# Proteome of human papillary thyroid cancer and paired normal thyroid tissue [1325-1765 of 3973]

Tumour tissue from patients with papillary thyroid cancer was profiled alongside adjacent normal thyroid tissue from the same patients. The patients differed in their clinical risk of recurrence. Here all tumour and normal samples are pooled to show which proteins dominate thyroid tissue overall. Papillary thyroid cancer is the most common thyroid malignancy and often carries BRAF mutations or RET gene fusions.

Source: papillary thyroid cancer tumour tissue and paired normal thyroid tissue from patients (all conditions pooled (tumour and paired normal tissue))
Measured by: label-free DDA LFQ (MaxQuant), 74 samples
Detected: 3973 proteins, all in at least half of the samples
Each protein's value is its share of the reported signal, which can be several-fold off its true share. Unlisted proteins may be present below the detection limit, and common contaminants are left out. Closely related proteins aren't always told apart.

PON2: 74 ppm; DPM1: 74 ppm; TWF1: 74 ppm; ATP2B4: 74 ppm; GPS1: 73 ppm; RPL31: 73 ppm; TUBB3: 73 ppm; CSRP1: 73 ppm; WDFY4: 73 ppm; STMN1: 73 ppm; IDH3B: 73 ppm; EPDR1: 73 ppm; ETHE1: 73 ppm; ATP5MJ: 73 ppm; HCFC1: 73 ppm; TXN2: 73 ppm; ATOX1: 72 ppm; CAPS: 72 ppm; VPS26A: 72 ppm; UBE2D2/UBE2D3: 72 ppm; EIF3M: 72 ppm; NDUFS2: 72 ppm; DDX19A: 72 ppm; MAT2B: 71 ppm; PAK2: 71 ppm; COX6B1: 71 ppm.
UBTF: 71 ppm; GART: 71 ppm; TLN2: 71 ppm; LRG1: 71 ppm; RAP1GAP: 71 ppm; HNRNPUL1: 71 ppm; XPNPEP1: 71 ppm; ARPC5L: 71 ppm; LYPLA1: 70 ppm; PARVA: 70 ppm; TIMP1: 70 ppm; PPP1R12A: 70 ppm; SUPT16H: 70 ppm; MRC1: 70 ppm; LAMTOR1: 70 ppm; PSMD8: 70 ppm; CNOT1: 70 ppm; OLFML1: 70 ppm; USP9X: 70 ppm; ALYREF: 70 ppm; LYPLA2: 70 ppm; PPP1CB: 69 ppm; PRKCD: 69 ppm; IGHA2: 69 ppm; AHCYL1: 69 ppm; SUSD2: 69 ppm.
MOGS: 69 ppm; RAB21: 69 ppm; LMO7: 69 ppm; SRP72: 69 ppm; F11R: 69 ppm; LIMS1/LIMS2: 69 ppm; STT3B: 68 ppm; FAM98B: 68 ppm; TMED2: 68 ppm; UROD: 68 ppm; LZTFL1: 68 ppm; HLA-DRB1: 68 ppm; LBP: 68 ppm; NEDD8: 68 ppm; DNM1L: 68 ppm; BUB3: 68 ppm; SEC11A: 67 ppm; TST: 67 ppm; HNRNPF: 67 ppm; COX5A: 67 ppm; MAOB: 67 ppm; MCCC1: 67 ppm; TMEM205: 67 ppm; SEC23B: 67 ppm; NAXE: 67 ppm; NUP62: 67 ppm.
GUSB: 67 ppm; MTDH: 67 ppm; QDPR: 67 ppm; FBP1: 66 ppm; ARPC5: 66 ppm; AP2S1: 66 ppm; GCDH: 66 ppm; BPGM: 66 ppm; NOP58: 66 ppm; ATP13A1: 66 ppm; BDH2: 66 ppm; AK4: 65 ppm; CST6: 65 ppm; TECR: 65 ppm; CAD: 65 ppm; CD81: 65 ppm; RTN3: 65 ppm; SNU13: 65 ppm; CSTF1: 65 ppm; FBLN2: 65 ppm; C7: 65 ppm; OSGEP: 64 ppm; DCTN2: 64 ppm; PLAA: 64 ppm; P4HA2: 64 ppm; APOL2: 64 ppm.
GALE: 64 ppm; SEPHS1: 64 ppm; ADK: 64 ppm; RAB27A: 64 ppm; RPL38: 64 ppm; RPS17: 64 ppm; DKC1: 64 ppm; SMU1: 64 ppm; CYCS: 63 ppm; BTF3: 63 ppm; ALDOC: 63 ppm; CFHR1: 63 ppm; ADSS2: 63 ppm; COPS4: 63 ppm; IGSF1: 63 ppm; DDX46: 63 ppm; STEAP4: 63 ppm; ACADSB: 63 ppm; DDX6: 63 ppm; GNS: 62 ppm; FAHD2A/FAHD2B: 62 ppm; FKBP5: 62 ppm; PLPBP: 62 ppm; FDPS: 62 ppm; ATRN: 62 ppm; PPP3CA: 62 ppm.
RABGGTA: 62 ppm; EXOC2: 62 ppm; SRPRA: 62 ppm; MAGT1: 62 ppm; GNB2: 62 ppm; KLC1: 62 ppm; DGLUCY: 62 ppm; GRIPAP1: 62 ppm; ITPR3: 62 ppm; PSMB7: 62 ppm; ATP6V1E1: 62 ppm; SEC23IP: 61 ppm; PABPC4: 61 ppm; RAP2B: 61 ppm; B4GALT1: 61 ppm; LAMTOR3: 61 ppm; RCC2: 61 ppm; PFN2: 61 ppm; DUT: 61 ppm; CDH11: 61 ppm; PTPN23: 60 ppm; MRE11: 60 ppm; GLIPR2: 60 ppm; PLXNB2: 60 ppm; C1QA: 60 ppm; AFM: 60 ppm.
NUDT21: 60 ppm; COPE: 60 ppm; AQR: 60 ppm; DNAJC3: 60 ppm; CNP: 60 ppm; SNRPG/SNRPGP15: 60 ppm; SMARCC2: 60 ppm; MEGF8: 60 ppm; MCAM: 60 ppm; NDUFA13: 60 ppm; PDLIM7: 60 ppm; EIF1/EIF1B: 59 ppm; DEFA3/DEFA1: 59 ppm; FBLN5: 59 ppm; PSMD14: 59 ppm; EXOC1: 59 ppm; SDSL: 59 ppm; MPO: 59 ppm; ACSS1: 59 ppm; SSRP1: 59 ppm; AP1G1: 59 ppm; NGRN: 59 ppm; LSM3: 59 ppm; NDUFS8: 59 ppm; KANK2: 59 ppm; SPRYD4: 59 ppm.
OXSR1: 59 ppm; STIM1: 59 ppm; ACIN1: 59 ppm; GPRC5A: 59 ppm; LAMA2: 59 ppm; OSTF1: 58 ppm; C1R: 58 ppm; ALOX5: 58 ppm; HEBP1: 58 ppm; EMILIN1: 58 ppm; TOMM70: 58 ppm; SBDS: 58 ppm; HDAC1: 58 ppm; HNRNPH2: 58 ppm; ESYT2: 58 ppm; RBP4: 57 ppm; SRSF9: 57 ppm; ME2: 57 ppm; LANCL1: 57 ppm; PRPF31: 57 ppm; SH3BGRL2: 57 ppm; TOMM40: 57 ppm; RUFY1: 57 ppm; NT5C2: 56 ppm; ATP2A3: 56 ppm; SPAG9: 56 ppm.
UBA6: 56 ppm; ACY1: 56 ppm; HSBP1: 56 ppm; ARMT1: 56 ppm; ARID1B: 56 ppm; EIF6: 56 ppm; MMUT: 56 ppm; COX7C: 56 ppm; TSTD1: 55 ppm; ABCE1: 55 ppm; LIN7C: 55 ppm; SARS2: 55 ppm; UQCRB: 55 ppm; EDF1: 55 ppm; RPA2: 55 ppm; TXNDC12: 55 ppm; NAPRT: 55 ppm; COL8A1: 55 ppm; VPS16: 55 ppm; SMARCA5: 55 ppm; YBX1: 55 ppm; PSMD9: 55 ppm; CYB5A: 55 ppm; ARL3: 55 ppm; PTER: 54 ppm; MYH2: 54 ppm.
NDUFB9: 54 ppm; MARS1: 54 ppm; CDH13: 54 ppm; MCTS1: 54 ppm; ILVBL: 54 ppm; ABI3BP: 54 ppm; CDC5L: 53 ppm; RAC2: 53 ppm; TMED5: 53 ppm; ATP5MK: 53 ppm; SNX6: 53 ppm; PLOD2: 53 ppm; NCLN: 53 ppm; S100A4: 53 ppm; TPP1: 53 ppm; DBNL: 53 ppm; SEPTIN8: 53 ppm; PHYHD1: 53 ppm; CSNK2A1/CSNK2A3: 53 ppm; COL7A1: 52 ppm; SUN1: 52 ppm; AGR2: 52 ppm; EMILIN2: 52 ppm; RAB5A: 52 ppm; HLA-C: 52 ppm; CRAT: 52 ppm.
CMAS: 52 ppm; CBX5: 52 ppm; ANXA9: 52 ppm; PYCARD: 51 ppm; NES: 51 ppm; IKBIP: 51 ppm; PSMB1: 51 ppm; UBE2K: 51 ppm; SNRPD1: 51 ppm; SWAP70: 51 ppm; GMPPB: 51 ppm; CNN2: 51 ppm; ADAR: 51 ppm; PCCB: 51 ppm; ADIRF: 50 ppm; B4GAT1: 50 ppm; ECI2: 50 ppm; STOML2: 50 ppm; MSI2: 50 ppm; RRAS: 50 ppm; REEP5: 50 ppm; CORO7: 50 ppm; ASL: 50 ppm; FDXR: 50 ppm; DLG1: 50 ppm; MRPL22: 50 ppm.
TIMM9: 50 ppm; CHMP4B: 50 ppm; SKP1: 50 ppm; XPO7: 50 ppm; IPO7: 50 ppm; BDH1: 50 ppm; BTD: 50 ppm; TMEM33: 50 ppm; VPS4A: 50 ppm; GNPDA2: 50 ppm; SNX12: 50 ppm; SFXN3: 49 ppm; DBT: 49 ppm; PTGR2: 49 ppm; C1S: 49 ppm; RNF40: 49 ppm; GALNT2: 49 ppm; S100A16: 49 ppm; RMDN1: 49 ppm; CSK: 49 ppm; AIP: 49 ppm; NME3: 49 ppm; SPR: 49 ppm; PLPP3: 49 ppm; TOLLIP: 49 ppm; ISYNA1: 48 ppm.
FN3KRP: 48 ppm; ABCF1: 48 ppm; EPB42: 48 ppm; ZYX: 48 ppm; GPNMB: 48 ppm; MXRA5: 48 ppm; CD55: 48 ppm; SART3: 48 ppm; PTPN1: 48 ppm; SH3GLB2: 47 ppm; HNRNPDL: 47 ppm; THBS2: 47 ppm; CYB5B: 47 ppm; ALDH1B1: 47 ppm; EPM2AIP1: 47 ppm; ZMPSTE24: 47 ppm; RAB34: 47 ppm; HDGFL3: 47 ppm; PSMD4: 47 ppm; SLC25A29: 47 ppm; PPT1: 47 ppm; FXR1: 47 ppm; GLRX: 47 ppm; DYSF: 47 ppm; CAVIN3: 47 ppm; NHERF2: 47 ppm.
RPL30: 47 ppm; CRKL: 47 ppm; TRAP1: 46 ppm; NDRG2: 46 ppm; CAPZA2: 46 ppm; ACSS3: 46 ppm; GCLC: 46 ppm; PRPS1: 46 ppm; FYCO1: 46 ppm; DAG1: 46 ppm; SAP18: 46 ppm; PRPF6: 46 ppm; EMD: 46 ppm; TXNRD2: 46 ppm; BCKDHA: 46 ppm; PABPN1: 46 ppm; TIMM50: 46 ppm; SLC25A10: 46 ppm; HIP1: 46 ppm; PNN: 46 ppm; CZIB: 46 ppm; ACSL3: 45 ppm; BCAP29: 45 ppm; APPL1: 45 ppm; RBM47: 45 ppm; PICALM: 45 ppm.
PFDN1: 45 ppm; IFI35: 45 ppm; SVIL: 45 ppm; CASK: 45 ppm; ATP5MG: 45 ppm; ACOT13: 45 ppm; DNAJC13: 45 ppm; TAOK1: 45 ppm; RCN3: 45 ppm; PITHD1: 45 ppm; HSD17B8: 44 ppm; POFUT1: 44 ppm; ACAT2: 44 ppm; G3BP2: 44 ppm; TMOD1: 44 ppm; SF3A2: 44 ppm; HLA-DQA1: 44 ppm; SUGT1: 44 ppm; ITGB4: 44 ppm; CACYBP: 44 ppm; ATP6V1G1: 44 ppm; CPSF6: 44 ppm; RANBP2: 44 ppm; SNAP23: 44 ppm; VAPB: 44 ppm; CDK5RAP3: 44 ppm.
VPS35L: 44 ppm; BROX: 43 ppm; NRP1: 43 ppm; UCHL3: 43 ppm; CORO1C: 43 ppm; IDE: 43 ppm; UBE2I: 43 ppm; TACSTD2: 43 ppm; TTLL12: 43 ppm; CNN1: 43 ppm; SRSF6: 43 ppm; ELOC: 43 ppm; RPL36AL: 43 ppm; TMX1: 43 ppm; PARP4: 43 ppm; NASP: 43 ppm; LYPLAL1: 42 ppm; DNAJB11: 42 ppm; AKR1C2: 42 ppm; ZC3HAV1: 42 ppm; DUSP3: 42 ppm; PCNA: 42 ppm; CD2AP: 42 ppm; OAT: 42 ppm; PFAS: 42 ppm; DOCK9: 42 ppm.
GBA1: 42 ppm; PITPNB: 42 ppm; SNTB1: 42 ppm; SH3GLB1: 42 ppm; TXNRD1: 42 ppm; PODN: 42 ppm; SEC61B: 42 ppm; STX12: 41 ppm; DMAC2L: 41 ppm; ADPRS: 41 ppm; TMX3: 41 ppm; ANKFY1: 41 ppm; PTK7: 41 ppm; GLTP: 41 ppm; CLIC3: 41 ppm; CLIP1: 41 ppm; MAP2K4: 41 ppm; COX7A2L: 41 ppm; MCFD2: 41 ppm; GFM1: 41 ppm; KLKB1: 41 ppm; GOLGA2: 41 ppm; S100B: 41 ppm; CDC42BPB: 41 ppm; GYS1: 41 ppm.